# LOC_Os03g62790, Pirin, putative, expressed in Oryza sativa

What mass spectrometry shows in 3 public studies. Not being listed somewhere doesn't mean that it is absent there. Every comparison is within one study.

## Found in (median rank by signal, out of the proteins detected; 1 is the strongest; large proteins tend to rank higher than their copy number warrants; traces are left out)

leaf (Oryza sativa with Magnaporthe oryzae)	#1100 of 2300 (1 study)
leaf	#2100 of 6600 (2 studies, 1500 to 2800)
shoot	#2500 of 4300 (1 study)
shoot (Oryza sativa with Rhizoctonia solani)	#2800 of 4300 (1 study)